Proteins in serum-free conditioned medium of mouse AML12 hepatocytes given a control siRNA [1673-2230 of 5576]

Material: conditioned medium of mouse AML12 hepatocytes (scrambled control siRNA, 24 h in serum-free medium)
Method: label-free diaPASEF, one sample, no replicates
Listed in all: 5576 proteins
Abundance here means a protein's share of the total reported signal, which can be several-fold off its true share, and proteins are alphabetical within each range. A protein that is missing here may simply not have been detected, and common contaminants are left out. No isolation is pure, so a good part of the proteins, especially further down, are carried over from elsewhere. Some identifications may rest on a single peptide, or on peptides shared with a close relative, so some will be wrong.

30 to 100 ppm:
Aak1, AP2-associated protein kinase 1
Abitram, Protein Abitram
Acat1, Acetyl-CoA acetyltransferase, mitochondrial
Acly, ATP-citrate synthase
Aco2, Aconitate hydratase, mitochondrial
Acsl4, Long-chain-fatty-acid--CoA ligase 4
Actbl2, Beta-actin-like protein 2
Adam15, Disintegrin and metalloproteinase domain-containing protein 15
Adam17, Disintegrin and metalloproteinase domain-containing protein 17
Adamtsl4, ADAMTS-like protein 4
Adgre5, Adhesion G protein-coupled receptor E5
Adss2, Adenylosuccinate synthetase isozyme 2
Aftph, Aftiphilin
Aifm1, Apoptosis-inducing factor 1, mitochondrial
Ajuba, LIM domain-containing protein ajuba
Akr1b8, Aldose reductase-related protein 2
Akr7a2, Aflatoxin B1 aldehyde reductase member 2
Akt1s1, Proline-rich AKT1 substrate 1
Aldob, Fructose-bisphosphate aldolase B
Angptl4, Angiopoietin-related protein 4
Ank3, Ankyrin-3
Anks1a, Ankyrin repeat and SAM domain-containing protein 1A
Anln, Anillin
Ap2m1, AP-2 complex subunit mu
Ap2s1, AP-2 complex subunit sigma
Ap3d1, AP-3 complex subunit delta-1
Arf6, ADP-ribosylation factor 6
Arfgap2, ADP-ribosylation factor GTPase-activating protein 2
Arfgef2, Brefeldin A-inhibited guanine nucleotide-exchange protein 2
Arhgap1, Rho GTPase-activating protein 1
Arhgap18, Rho GTPase-activating protein 18
Arhgap42, Rho GTPase-activating protein 42
Arhgef12, Rho guanine nucleotide exchange factor 12
Arid2, AT-rich interactive domain-containing protein 2
Arid4b, AT-rich interactive domain-containing protein 4B
Arl2, ADP-ribosylation factor-like protein 2
Arl8a/Arl8b, ADP-ribosylation factor-like protein 8A
Arpc5l, Actin-related protein 2/3 complex subunit 5-like protein
Asl, Argininosuccinate lyase
Atf2, Cyclic AMP-dependent transcription factor ATF-2
Atg3, Ubiquitin-like-conjugating enzyme ATG3
Atl2, Atlastin-2
Atp6v1b2, V-type proton ATPase subunit B, brain isoform
Atp6v1e1, V-type proton ATPase subunit E 1
Atp6v1f, V-type proton ATPase subunit F
Atxn10, Ataxin-10
B4gat1, Beta-1,4-glucuronyltransferase 1
Babam1, BRISC and BRCA1-A complex member 1
Baiap2l1, BAR/IMD domain-containing adapter protein 2-like 1
Baz2a, Bromodomain adjacent to zinc finger domain protein 2A
Bbln, Bublin coiled-coil protein
Bccip, BRCA2 and CDKN1A-interacting protein
Bcl2l1, Bcl-2-like protein 1
Bicc1, Protein bicaudal C homolog 1
Blmh, Bleomycin hydrolase
Bnip1, Vesicle transport protein SEC20
Bnip3l, BCL2/adenovirus E1B 19 kDa protein-interacting protein 3-like
Bola3, BolA-like protein 3
Borcs5, BLOC-1-related complex subunit 5
Bpnt1, 3'(2'),5'-bisphosphate nucleotidase 1
Brd2, Bromodomain-containing protein 2
Bzw2, eIF5-mimic protein 1
C3, Complement C3
Calr, Calreticulin
Camsap2, Calmodulin-regulated spectrin-associated protein 2
Cant1, Soluble calcium-activated nucleotidase 1
Casp3, Caspase-3
Casp6, Caspase-6
Cc2d1a, Coiled-coil and C2 domain-containing protein 1A
Ccdc126, Coiled-coil domain-containing protein 126
Ccdc25, Coiled-coil domain-containing protein 25
Ccdc47, PAT complex subunit CCDC47
Ccdc91, Coiled-coil domain-containing protein 91
Cd2bp2, CD2 antigen cytoplasmic tail-binding protein 2
Cd99l2, CD99 antigen-like protein 2
Cdk5, Cyclin-dependent kinase 5
Cdk6, Cyclin-dependent kinase 6
Cdkn1b, Cyclin-dependent kinase inhibitor 1B
Cdkn2aipnl, CDKN2AIP N-terminal-like protein
Cdkn2b, Cyclin-dependent kinase 4 inhibitor B
Cdkn2c, Cyclin-dependent kinase 4 inhibitor C
Cep43, Centrosomal protein 43
Cep55, Centrosomal protein of 55 kDa
Cetn2, Centrin-2
Cfap36, Cilia- and flagella-associated protein 36
Cfap418, Cilia- and flagella-associated protein 418
Cgref1, Cell growth regulator with EF hand domain protein 1
Chaf1a, Chromatin assembly factor 1 subunit A
Chchd6, MICOS complex subunit Mic25
Chd1, Chromodomain-helicase-DNA-binding protein 1
Chlsn, Cholesin
Chmp4c, Charged multivesicular body protein 4c
Ckap5, Cytoskeleton-associated protein 5
Clasp1, CLIP-associating protein 1
Clip1, CAP-Gly domain-containing linker protein 1
Clip2, CAP-Gly domain-containing linker protein 2
Cnn2/Cnn3, Calponin-2
Cnpy4, Protein canopy homolog 4
COA4, Cytochrome c oxidase assembly factor 4 homolog, mitochondrial
Commd10, COMM domain-containing protein 10
Commd3, COMM domain-containing protein 3
Commd4, COMM domain-containing protein 4
Commd8, COMM domain-containing protein 8
Commd9, COMM domain-containing protein 9
Comt, Catechol O-methyltransferase
Copb1, Coatomer subunit beta
Copb2, Coatomer subunit beta'
Copg1, Coatomer subunit gamma-1
Cops2, COP9 signalosome complex subunit 2
Cops3, COP9 signalosome complex subunit 3
Cops4, COP9 signalosome complex subunit 4
Cops7a, COP9 signalosome complex subunit 7a
Csnk2a1, Casein kinase II subunit alpha
Cstf3, Cleavage stimulation factor subunit 3
Ctbp1/Ctbp2, C-terminal-binding protein 1
Ctps1, CTP synthase 1
Ctsf, Cathepsin F
Ctso, Cathepsin O
Cul4b/Cul4a, Cullin-4B
Cwc15, Spliceosome-associated protein CWC15 homolog
Cxcl10, C-X-C motif chemokine 10
Cxcl3, C-X-C motif chemokine 3
Cyth2, Cytohesin-2
D17h6s53e, Uncharacterized protein C6orf47 homolog
Dab2, Disabled homolog 2
Ddrgk1, DDRGK domain-containing protein 1
Ddx27, Probable ATP-dependent RNA helicase DDX27
Ddx42, ATP-dependent RNA helicase DDX42
Ddx47, Probable ATP-dependent RNA helicase DDX47
Dennd10, DENN domain-containing protein 10
Dhx36, ATP-dependent DNA/RNA helicase DHX36
Diablo, Diablo IAP-binding mitochondrial protein
Dipk2a, Divergent protein kinase domain 2A
Dis3, Exosome complex exonuclease RRP44
Dlat, Dihydrolipoyllysine-residue acetyltransferase component of pyruvate dehydrogenase complex, mitochondrial
Dlg1, Disks large homolog 1
Dlgap4, Disks large-associated protein 4
Dnajb1, DnaJ homolog subfamily B member 1
Dnajb6, DnaJ homolog subfamily B member 6
Dnajc1, DnaJ homolog subfamily C member 1
Dnajc2, DnaJ homolog subfamily C member 2
Dnajc7, DnaJ homolog subfamily C member 7
Dnm2, Dynamin-2
Dpp7, Dipeptidyl peptidase 2
Dpysl3, Dihydropyrimidinase-related protein 3
Drg1, Developmentally-regulated GTP-binding protein 1
Drg2, Developmentally-regulated GTP-binding protein 2
Dsp, Desmoplakin
Eef1e1, Eukaryotic translation elongation factor 1 epsilon-1
Efna5, Ephrin-A5
Efnb1, Ephrin-B1
Eftud2, 116 kDa U5 small nuclear ribonucleoprotein component
Ehd1, EH domain-containing protein 1
Ehmt1, Histone-lysine N-methyltransferase EHMT1
Eif1ax, Eukaryotic translation initiation factor 1A, X-chromosomal
Eif3i, Eukaryotic translation initiation factor 3 subunit I
Eif4ebp2, Eukaryotic translation initiation factor 4E-binding protein 2
Eif4g3, Eukaryotic translation initiation factor 4 gamma 3
Eloa, Elongin-A
Emg1, Ribosomal RNA small subunit methyltransferase NEP1
Enam, Enamelin
Epn2, Epsin-2
Eppk1, Epiplakin
Eps15, Epidermal growth factor receptor substrate 15
Etf1, Eukaryotic peptide chain release factor subunit 1
Ethe1, Persulfide dioxygenase ETHE1, mitochondrial
Exosc3, Exosome complex component RRP40
Exosc4, Exosome complex component RRP41
Ext1, Exostosin-1
F11r, Junctional adhesion molecule A
Fah, Fumarylacetoacetase
Fam32a, Protein FAM32A
Fam76b, Protein FAM76B
Fam98a, Protein FAM98A
Farp1, FERM, ARHGEF and pleckstrin domain-containing protein 1
Fasn, Fatty acid synthase
Fcho2, F-BAR domain only protein 2
Fhod1, FH1/FH2 domain-containing protein 1
Fkbp15, FK506-binding protein 15
Flii, Protein flightless-1 homolog
Fmr1/Fxr1/Fxr2, Fragile X messenger ribonucleoprotein 1
Fosl2, Fos-related antigen 2
Fuca1, Tissue alpha-L-fucosidase
Ganab, Neutral alpha-glucosidase AB
Gapvd1, GTPase-activating protein and VPS9 domain-containing protein 1
Gart, Trifunctional purine biosynthetic protein adenosine-3
Gatad2b, Transcriptional repressor p66-beta
Gatd3, Glutamine amidotransferase-like class 1 domain-containing protein 3, mitochondrial
Gcc2, GRIP and coiled-coil domain-containing protein 2
Gdf5, Growth/differentiation factor 5
Gigyf2, GRB10-interacting GYF protein 2
Git1, ARF GTPase-activating protein GIT1
Glmp, Glycosylated lysosomal membrane protein
Glrx2, Glutaredoxin-2, mitochondrial
Glud1, Glutamate dehydrogenase 1, mitochondrial
Gmpr2/Gmpr, GMP reductase 2
Gnl1, Guanine nucleotide-binding protein-like 1
Gnptg, N-acetylglucosamine-1-phosphotransferase subunit gamma
Golga5, Golgin subfamily A member 5
Golim4, Golgi integral membrane protein 4
Gon7, EKC/KEOPS complex subunit GON7
Gosr2, Golgi SNAP receptor complex member 2
Got2, Aspartate aminotransferase, mitochondrial
Gps1, COP9 signalosome complex subunit 1
Grb7, Growth factor receptor-bound protein 7
Grpel1, GrpE protein homolog 1, mitochondrial
Gsn, Gelsolin
Guk1, Guanylate kinase
Hdhd2, Haloacid dehalogenase-like hydrolase domain-containing protein 2
Hgfac, Hepatocyte growth factor activator serine protease
Hgs, Hepatocyte growth factor-regulated tyrosine kinase substrate
Hint2, Adenosine 5'-monophosphoramidase HINT2
Hirip3, HIRA-interacting protein 3
Hmg20a, High mobility group protein 20A
Hmga1, High mobility group protein HMG-I/HMG-Y
Hmga2, High mobility group protein HMGI-C
Hook2, Protein Hook homolog 2
Hook3, Protein Hook homolog 3
Iars1, Isoleucine--tRNA ligase, cytoplasmic
Icam1, Intercellular adhesion molecule 1
Idh3a, Isocitrate dehydrogenase [NAD] subunit alpha, mitochondrial
Ifi30, Gamma-interferon-inducible lysosomal thiol reductase
Ift88, Intraflagellar transport protein 88 homolog
Igf1, Insulin-like growth factor 1
Igf2, Insulin-like growth factor 2
Ildr2, Immunoglobulin-like domain-containing receptor 2
Impdh2, Inosine-5'-monophosphate dehydrogenase 2
Incenp, Inner centromere protein
Ing4, Inhibitor of growth protein 4
Ints6, Integrator complex subunit 6
Ipo7, Importin-7
Irf2bp1, Interferon regulatory factor 2-binding protein 1
Itgb6, Integrin beta-6
Itsn1, Intersectin-1
Jag1, Protein jagged-1
Jmjd8, JmjC domain-containing protein 8
Kank2, KN motif and ankyrin repeat domain-containing protein 2
Kat5, Histone acetyltransferase KAT5
Kcnk13, Potassium channel subfamily K member 13
Kdm3b, Lysine-specific demethylase 3B
Kgd4, Alpha-ketoglutarate dehydrogenase component 4
Khdrbs3, KH domain-containing, RNA-binding, signal transduction-associated protein 3
Kiaa1671, Uncharacterized protein KIAA1671
Kif2c, Kinesin-like protein KIF2C
Kif4, Chromosome-associated kinesin KIF4
Kif5b, Kinesin-1 heavy chain
Kin, DNA/RNA-binding protein KIN17
Kpna1, Importin subunit alpha-5
Krt7, Keratin, type II cytoskeletal 7
Lamp1, Lysosome-associated membrane glycoprotein 1
Larp1, La-related protein 1
Lars1, Leucine--tRNA ligase, cytoplasmic
Lbr, Delta(14)-sterol reductase LBR
Ldlr, Low-density lipoprotein receptor
Lect2, Leukocyte cell-derived chemotaxin-2
Lgalsl, Galectin-related protein
Lgmn, Legumain
Lrpap1, Alpha-2-macroglobulin receptor-associated protein
Lsm1, U6 snRNA-associated Sm-like protein LSm1
Lta4h, Leukotriene A-4 hydrolase
Lypla1, Acyl-protein thioesterase 1
Mad2l1, Mitotic spindle assembly checkpoint protein MAD2A
Magi1, Membrane-associated guanylate kinase, WW and PDZ domain-containing protein 1
Mansc1, MANSC domain-containing protein 1
Map1s, Microtubule-associated protein 1S
Map2k2, Dual specificity mitogen-activated protein kinase kinase 2
Map2k4, Dual specificity mitogen-activated protein kinase kinase 4
Map2k6, Dual specificity mitogen-activated protein kinase kinase 6
Map3k2, Mitogen-activated protein kinase kinase kinase 2
Map3k20, Mitogen-activated protein kinase kinase kinase 20
Map4k3, Mitogen-activated protein kinase kinase kinase kinase 3
Mapt, Microtubule-associated protein tau
Mars1, Methionine--tRNA ligase, cytoplasmic
Mcrip1, Mapk-regulated corepressor-interacting protein 1
Mcts1, Malignant T-cell-amplified sequence 1
Mettl16, RNA N(6)-adenosine-methyltransferase METTL16
Mettl3, N(6)-adenosine-methyltransferase catalytic subunit METTL3
Mga, MAX gene-associated protein
Mical3, [F-actin]-monooxygenase MICAL3
Mier1, Mesoderm induction early response protein 1
Mmp11, Stromelysin-3
Mob4, MOB-like protein phocein
Mrgbp, MRG/MORF4L-binding protein
Mrpl40, Large ribosomal subunit protein mL40
Mrps26, Small ribosomal subunit protein mS26
Mrto4, mRNA turnover protein 4 homolog
Mt1, Metallothionein-1
Mtres1, Mitochondrial transcription rescue factor 1
Mtrex, Exosome RNA helicase MTR4
Mvb12a, Multivesicular body subunit 12A
Myg1, MYG1 exonuclease
Myo5a, Unconventional myosin-Va
Myo6, Unconventional myosin-VI
Myo7b, Unconventional myosin-VIIb
Mzt1, Mitotic-spindle organizing protein 1
Naa15/Naa16, N-alpha-acetyltransferase 15, NatA auxiliary subunit
Naa50, N-alpha-acetyltransferase 50
Nae1, NEDD8-activating enzyme E1 regulatory subunit
Napg, Gamma-soluble NSF attachment protein
Naxe, NAD(P)H-hydrate epimerase
Ncbp1, Nuclear cap-binding protein subunit 1
Ncbp3, Nuclear cap-binding protein subunit 3
Ncoa6, Nuclear receptor coactivator 6
Ndufa8, NADH dehydrogenase [ubiquinone] 1 alpha subcomplex subunit 8
Ndufv2, NADH dehydrogenase [ubiquinone] flavoprotein 2, mitochondrial
Nectin2, Nectin-2
Nedd1, Protein NEDD1
Nek7, Serine/threonine-protein kinase Nek7
Nfix, Nuclear factor 1 X-type
Ngrn, Neugrin
Nhlrc2, NHL repeat-containing protein 2
Nifk, MKI67 FHA domain-interacting nucleolar phosphoprotein
Nkrf, NF-kappa-B-repressing factor
Nol10, Nucleolar protein 10
Nol7, U3 small nucleolar RNA-associated protein NOL7
Nudt5, ADP-sugar pyrophosphatase
Nup214, Nuclear pore complex protein Nup214
Nvl, Nuclear valosin-containing protein-like
Nxf1, Nuclear RNA export factor 1
Nxt1, NTF2-related export protein 1
Obi1, ORC ubiquitin ligase 1
Ogfr, Opioid growth factor receptor
Optn, Optineurin
Pabir1, P2R1A-PPP2R2A-interacting phosphatase regulator 1
Paics, Bifunctional phosphoribosylaminoimidazole carboxylase/phosphoribosylaminoimidazole succinocarboxamide synthetase
Pak4, Serine/threonine-protein kinase PAK 4
Parp3, Protein mono-ADP-ribosyltransferase PARP3
Pbk, Lymphokine-activated killer T-cell-originated protein kinase
Pcmt1, Protein-L-isoaspartate(D-aspartate) O-methyltransferase
Pdcd11, Protein RRP5 homolog
Pdcd2, Programmed cell death protein 2
Pdcl, Phosducin-like protein
Pds5a, Sister chromatid cohesion protein PDS5 homolog A
Pdzd8, PDZ domain-containing protein 8
Pet117, Protein PET117 homolog, mitochondrial
Pfas, Phosphoribosylformylglycinamidine synthase
Pgpep1, Pyroglutamyl-peptidase 1
Phactr4, Phosphatase and actin regulator 4
Phldb2, Pleckstrin homology-like domain family B member 2
Pik3c2a, Phosphatidylinositol 4-phosphate 3-kinase C2 domain-containing subunit alpha
Pja1, E3 ubiquitin-protein ligase Praja-1
Pkig, cAMP-dependent protein kinase inhibitor gamma
Plbd2, Putative phospholipase B-like 2
Plk1, Serine/threonine-protein kinase PLK1
Plpbp, Pyridoxal phosphate homeostasis protein
Plpp6, Polyisoprenoid diphosphate/phosphate phosphohydrolase PLPP6
Pmm2, Phosphomannomutase 2
Pola1, DNA polymerase alpha catalytic subunit
Polr2a, DNA-directed RNA polymerase II subunit RPB1
Polr3f, DNA-directed RNA polymerase III subunit RPC6
Postn, Periostin
Ppan, Suppressor of SWI4 1 homolog
Ppef2, Serine/threonine-protein phosphatase with EF-hands 2
Ppil1, Peptidyl-prolyl cis-trans isomerase-like 1
Ppm1a, Protein phosphatase 1A
Ppp1cc, Serine/threonine-protein phosphatase PP1-gamma catalytic subunit
Ppp1r10, Serine/threonine-protein phosphatase 1 regulatory subunit 10
Ppp1r11, E3 ubiquitin-protein ligase PPP1R11
Ppp1r8, Nuclear inhibitor of protein phosphatase 1
Ppp3r1, Calcineurin subunit B type 1
Ppp4c, Serine/threonine-protein phosphatase 4 catalytic subunit
Ppp4r1, Serine/threonine-protein phosphatase 4 regulatory subunit 1
Prim1, DNA primase small subunit
Prpf3, U4/U6 small nuclear ribonucleoprotein Prp3
Prps2/Prps1, Ribose-phosphate pyrophosphokinase 2
Prxl2a, Peroxiredoxin-like 2A
Psma1, Proteasome subunit alpha type-1
Psmb1, Proteasome subunit beta type-1
Psmb2, Proteasome subunit beta type-2
Psmb5, Proteasome subunit beta type-5
Psmb6, Proteasome subunit beta type-6
Psmc1, 26S proteasome regulatory subunit 4
Psmc2, 26S proteasome regulatory subunit 7
Psmc3, 26S proteasome regulatory subunit 6A
Psmd2, 26S proteasome non-ATPase regulatory subunit 2
Psmd5, 26S proteasome non-ATPase regulatory subunit 5
Psmd8, 26S proteasome non-ATPase regulatory subunit 8
Psph, Phosphoserine phosphatase
Pter, N-acetyltaurine hydrolase
Ptgr2, Prostaglandin reductase 2
Pum2, Pumilio homolog 2
Pxn, Paxillin
Q3U6N9, UPF0488 protein C8orf33 homolog
Q80WR5, UPF0688 protein C1orf174 homolog
Rab11fip1, Rab11 family-interacting protein 1
Rab3ip, Rab-3A-interacting protein
Rai14, Ankycorbin
Rbbp4/Rbbp7, Histone-binding protein RBBP4
Rbm10, RNA-binding protein 10
Rbm14, RNA-binding protein 14
Rbm19, Probable RNA-binding protein 19
Rbm28, RNA-binding protein 28
Rbpms2/Rbpms, RNA-binding protein with multiple splicing 2
Rbsn, Rabenosyn-5
Rcor1, REST corepressor 1
Resf1, Retroelement silencing factor 1
Rev3l, DNA polymerase zeta catalytic subunit
Rfc1, Replication factor C subunit 1
Rgs9, Regulator of G-protein signaling 9
Rheb, GTP-binding protein Rheb
Ripk1, Receptor-interacting serine/threonine-protein kinase 1
Rnaseh2c, Ribonuclease H2 subunit C
Rnf14, E3 ubiquitin-protein ligase RNF14
Rnf2, E3 ubiquitin-protein ligase RING2
Rnf40, E3 ubiquitin-protein ligase BRE1B
Rnpep, Aminopeptidase B
Rpa3, Replication protein A 14 kDa subunit
Rpe, Ribulose-phosphate 3-epimerase
Rpl29, Large ribosomal subunit protein eL29
Rpl36, Large ribosomal subunit protein eL36
Rpl37a, Large ribosomal subunit protein eL43
Rprd1a, Regulation of nuclear pre-mRNA domain-containing protein 1A
Rprd2, Regulation of nuclear pre-mRNA domain-containing protein 2
Rps26, Small ribosomal subunit protein eS26
Rreb1, Ras-responsive element-binding protein 1
Rrp8, Ribosomal RNA-processing protein 8
Rsl24d1, Probable ribosome biogenesis protein RLP24
Rsu1, Ras suppressor protein 1
Rtf1, RNA polymerase-associated protein RTF1 homolog
Rtn4rl1, Reticulon-4 receptor-like 1
S100a4, Protein S100-A4
Saal1, Protein SAAL1
Samhd1, Deoxynucleoside triphosphate triphosphohydrolase SAMHD1
Sap18, Histone deacetylase complex subunit SAP18
Sap30bp, SAP30-binding protein
Sbno1, Protein strawberry notch homolog 1
Scaf1, Splicing factor, arginine/serine-rich 19
Scp2, Sterol carrier protein 2
Sec16a, Protein transport protein Sec16A
Senp3, Sentrin-specific protease 3
Senp7, Sentrin-specific protease 7
Sephs1, Selenide, water dikinase 1
Serpinh1, Serpin H1
Sf3b3, Splicing factor 3B subunit 3
Sf3b4, Splicing factor 3B subunit 4
Sfswap, Splicing factor, suppressor of white-apricot homolog
Sgpl1, Sphingosine-1-phosphate lyase 1
Sh3glb1, Endophilin-B1
Skt, Sickle tail protein
Slc38a10, Solute carrier family 38 member 10
Slc39a10, Zinc transporter ZIP10
Slc4a4, Electrogenic sodium bicarbonate cotransporter 1
Smap1, Stromal membrane-associated protein 1
Smarcad1, SWI/SNF-related matrix-associated actin-dependent regulator of chromatin subfamily A containing DEAD/H box 1
Smc4, Structural maintenance of chromosomes protein 4
Smg6, Telomerase-binding protein EST1A
Smyd5, Protein-lysine N-trimethyltransferase SMYD5
Snap23, Synaptosomal-associated protein 23
Snap29, Synaptosomal-associated protein 29
Snapin, SNARE-associated protein Snapin
Snrnp27, U4/U6.U5 small nuclear ribonucleoprotein 27 kDa protein
Snrpc, U1 small nuclear ribonucleoprotein C
Snx1, Sorting nexin-1
Spag9, C-Jun-amino-terminal kinase-interacting protein 4
Specc1, Cytospin-B
Spen, Msx2-interacting protein
Spg21, Maspardin
Sqstm1, Sequestosome-1
Sra1, Steroid receptor RNA activator 1
Srbd1, S1 RNA-binding domain-containing protein 1
Srp14, Signal recognition particle 14 kDa protein
Ssna1, Microtubule nucleation factor SSNA1
Ssu72, RNA polymerase II subunit A C-terminal domain phosphatase SSU72
St3gal4, CMP-N-acetylneuraminate-beta-galactosamide-alpha-2,3-sialyltransferase 4
Stim1, Stromal interaction molecule 1
Stk10, Serine/threonine-protein kinase 10
Stk3, Serine/threonine-protein kinase 3
Stk38, Serine/threonine-protein kinase 38
Stk4, Serine/threonine-protein kinase 4
Stx3, Syntaxin-3
Stx4, Syntaxin-4
Stx5, Syntaxin-5
Suclg1, Succinate--CoA ligase [ADP/GDP-forming] subunit alpha, mitochondrial
Sugp1, SURP and G-patch domain-containing protein 1
Supt4h1a/Supt4h1b, Transcription elongation factor SPT4-A
Surf2, Surfeit locus protein 2
Swap70, Switch-associated protein 70
Swi5, DNA repair protein SWI5 homolog
Syf2, Pre-mRNA-splicing factor SYF2
Synpo, Synaptopodin
Synrg, Synergin gamma
Tacc2, Transforming acidic coiled-coil-containing protein 2
Tacc3, Transforming acidic coiled-coil-containing protein 3
Tbc1d10a, TBC1 domain family member 10A
Tgfb3, Transforming growth factor beta-3 proprotein
Thbs1, Thrombospondin-1
Thtpa, Thiamine-triphosphatase
Thumpd1, THUMP domain-containing protein 1
Thumpd3, tRNA (guanine(6)-N(2))-methyltransferase THUMP3
Ticrr, Treslin
Timeless, Protein timeless homolog
Tkfc, Triokinase/FMN cyclase
Tmed10, Transmembrane emp24 domain-containing protein 10
Tmf1, TATA element modulatory factor
Tmx2, Thioredoxin-related transmembrane protein 2
Tnfrsf21, Tumor necrosis factor receptor superfamily member 21
Tomm22, Mitochondrial import receptor subunit TOM22 homolog
Top2a/Top2b, DNA topoisomerase 2-alpha
Tor1aip2, Torsin-1A-interacting protein 2
Tpp2, Tripeptidyl-peptidase 2
Trim24, Transcription intermediary factor 1-alpha
Trim32, E3 ubiquitin-protein ligase TRIM32
Trpc4/Trpc5, Short transient receptor potential channel 4
Tsg101, Tumor susceptibility gene 101 protein
Tsku, Tsukushi
Tsr1, Pre-rRNA-processing protein TSR1 homolog
Ttc1, Tetratricopeptide repeat protein 1
Txndc9, Thioredoxin domain-containing protein 9
Ubap2, Ubiquitin-associated protein 2
Ube2q1, Ubiquitin-conjugating enzyme E2 Q1
Ube2z, Ubiquitin-conjugating enzyme E2 Z
Ube3a, Ubiquitin-protein ligase E3A
Ube4b, Ubiquitin conjugation factor E4 B
Ubr4, E3 ubiquitin-protein ligase UBR4
Ufc1, Ubiquitin-fold modifier-conjugating enzyme 1
Uqcrh, Cytochrome b-c1 complex subunit 6, mitochondrial
Usp10, Ubiquitin carboxyl-terminal hydrolase 10
Usp39, Ubiquitin carboxyl-terminal hydrolase 39
Utp14a, U3 small nucleolar RNA-associated protein 14 homolog A
Utp15, U3 small nucleolar RNA-associated protein 15 homolog
Uxt, Protein UXT
Vamp4, Vesicle-associated membrane protein 4
Vamp8, Vesicle-associated membrane protein 8
Vcan, Versican core protein
Vps26a/Vps26b, Vacuolar protein sorting-associated protein 26A
Vps33b, Vacuolar protein sorting-associated protein 33B
Vps37b, Vacuolar protein sorting-associated protein 37B
Vps4b/Vps4a, Vacuolar protein sorting-associated protein 4B
Vps72, Vacuolar protein sorting-associated protein 72 homolog
Vrk1, Serine/threonine-protein kinase VRK1
Wac, WW domain-containing adapter protein with coiled-coil
Wapl, Wings apart-like protein homolog
Wars1, Tryptophan--tRNA ligase, cytoplasmic
Washc1, WASH complex subunit 1
Washc3, WASH complex subunit 3
Wasl, Actin nucleation-promoting factor WASL
Wdr18, WD repeat-containing protein 18
Wdr44, WD repeat-containing protein 44
Wdr70, WD repeat-containing protein 70
Wfdc3, WAP four-disulfide core domain protein 3
Wipf2, WAS/WASL-interacting protein family member 2
Wtap, Pre-mRNA-splicing regulator WTAP
Xpo1, Exportin-1
Yme1l1, ATP-dependent zinc metalloprotease YME1L1
Ythdc1, YTH domain-containing protein 1
Ythdf1/Ythdf3, YTH domain-containing family protein 1
Zbtb7a, Zinc finger and BTB domain-containing protein 7A
Zcchc9, Zinc finger CCHC domain-containing protein 9
Zeb1, Zinc finger E-box-binding homeobox 1
Zfp2/Znf329, Zinc finger protein ZFP2
Zfr, Zinc finger RNA-binding protein
Zhx1, Zinc fingers and homeoboxes protein 1
Zmat2, Zinc finger matrin-type protein 2
Znf280d/Znf280c, Zinc finger protein 280D
Znf326, DBIRD complex subunit ZNF326
Znf48, Zinc finger protein 48
Znf622, Cytoplasmic 60S subunit biogenesis factor ZNF622
Znf787, Zinc finger protein 787